== U3 small nucleolar ribonucleoprotein protein IMP3 (IMP3), Saccharomyces cerevisiae ==

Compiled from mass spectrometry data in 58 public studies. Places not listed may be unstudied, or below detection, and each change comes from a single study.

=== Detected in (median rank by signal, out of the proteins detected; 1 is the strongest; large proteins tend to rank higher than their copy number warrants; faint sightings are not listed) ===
cultured cells | rank 1500 of 3600 (49 studies, middle half 1200 to 1800)

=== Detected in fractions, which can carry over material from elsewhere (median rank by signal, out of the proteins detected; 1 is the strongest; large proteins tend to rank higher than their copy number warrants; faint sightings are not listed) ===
cultured cells, pellet fraction (high molecular weight complexes) | rank 140 of 830 (1 study)
cultured cells, chromatin | rank 440 of 4300 (2 studies, 390 to 500)
cultured cells, 78,000 g pellet | rank 390 of 2800 (1 study)
cultured cells, 24,000 g pellet | rank 520 of 3400 (1 study)
cultured cells, nucleus | rank 760 of 3300 (1 study)
cultured cells, 12,000 g pellet | rank 800 of 3600 (1 study)
cultured cells, insoluble fraction | rank 850 of 3200 (1 study)

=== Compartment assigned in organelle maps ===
nucleus | yeast cells

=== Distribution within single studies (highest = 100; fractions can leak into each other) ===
fractions of cultured cells: 78,000 g pellet 100, 24,000 g pellet 86, 12,000 g pellet 57, 1,000 g pellet 44, down to cytosol 20

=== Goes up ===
0.45 mM H2O2 (15 min) vs untreated, monosome fraction — sucrose gradient fractions of formaldehyde-crosslinked cytoplasmic extracts from Saccharomyces cerevisiae BY4741 cells — 7.4× (n=4)
10 mM 3-AT (15 min) vs untreated, monosome fraction — sucrose gradient fractions of formaldehyde-crosslinked cytoplasmic extracts from Saccharomyces cerevisiae BY4741 cells — 10× (n=4)
2 h recovery vs YPE growth, wild type — Saccharomyces cerevisiae cells — 2.1× (n=3)
pho81 deletion vs wild type, both under phosphate starvation — Saccharomyces cerevisiae W303-derived yeast cells — 1.5× (n=3)

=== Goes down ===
tunicamycin (4 h) vs untreated — wild-type Saccharomyces cerevisiae cells grown in SCD medium — 2.5× (n=4)
tunicamycin (4 h) vs untreated, in rpn4 deletion cells — wild-type Saccharomyces cerevisiae cells grown in SCD medium — 2.2× (n=4)
nitrogen limitation (C/N 30) vs carbon limitation — Saccharomyces cerevisiae chemostat cultures at dilution rate 0.2 per hour — 1.4× (n=2)
nitrogen limitation (C/N 50) vs carbon limitation — Saccharomyces cerevisiae chemostat cultures at dilution rate 0.2 per hour — 1.6× (n=2)
Zeocin vs untreated, in wild-type cells — chromatin fraction of alpha-factor G1-arrested Saccharomyces cerevisiae cells — 1.7× (n=3)
42 °C for 30 min vs 25 °C, Hsf1-depleted Msn2/4-deleted cells — Saccharomyces cerevisiae anchor-away strain cells — 7.6× (n=3)
Hsf1 depletion with Msn2/Msn4 deletion vs control strain, at 42 °C for 30 min — Saccharomyces cerevisiae anchor-away strain cells — 6.5× (n=3)
desiccated and rehydrated soluble fraction vs total lysate — clarified lysate of Saccharomyces cerevisiae BY4742 cells from log-phase culture — 2.1× (n=3)
8 mM DTT (2 h) vs untreated — whole-cell homogenate of Saccharomyces cerevisiae (strain SSY122) cells grown in SCD medium — 1.5× (n=3)
2 ug/ml tunicamycin (3 h) vs untreated — whole-cell homogenate of Saccharomyces cerevisiae (strain SSY122) cells grown in SCD medium — 1.8× (n=3)
ethanol vs glucose as carbon source, wild type — Saccharomyces cerevisiae cells — 1.5× (n=4)

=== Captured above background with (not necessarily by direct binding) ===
eGFP-Atg8 pull-down (wild-type Ede1) vs untagged control — anti-GFP pull-downs from rapamycin-treated Saccharomyces cerevisiae cells — 4.5× (n=4)
eGFP-Atg8 pull-down (Ede1 AIM mutant) vs untagged control — anti-GFP pull-downs from rapamycin-treated Saccharomyces cerevisiae cells — 7× (n=4)
eGFP-Atg8 pull-down vs untagged control — anti-GFP pull-downs from rapamycin-treated Saccharomyces cerevisiae cells — 4.3× (n=4)
His-Hsc82 pull-down vs untagged strain pull-down — cobalt-affinity pull-downs from UV-irradiated Saccharomyces cerevisiae W303 cells — 2.5× (n=3)
His-Hsp90-Bpa pull-down vs untagged strain pull-down — cobalt-affinity pull-downs from UV-irradiated Saccharomyces cerevisiae W303 cells — 2.4× (n=3)
Pwp2-GFP pull-down vs GFP alone, both with empty vector — GFP-Trap pull-downs from baker's yeast cells — 35× (n=4)
Pwp2-GFP pull-down vs GFP alone, both with b2-DHFR clogger induced — GFP-Trap pull-downs from baker's yeast cells — 26× (n=4)
Utp18-GFP pull-down vs GFP alone, both with empty vector — GFP-Trap pull-downs from baker's yeast cells — 20× (n=4)
Utp18-GFP pull-down vs GFP alone, both with b2-DHFR clogger induced — GFP-Trap pull-downs from baker's yeast cells — 14× (n=4)

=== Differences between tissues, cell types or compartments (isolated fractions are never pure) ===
pellet vs supernatant fraction, unstressed — high-speed sedimentation fractions of cross-linked lysate of Saccharomyces cerevisiae cells expressing Myc-tagged Tpk3 — quantified only in pellet unstressed (n=3)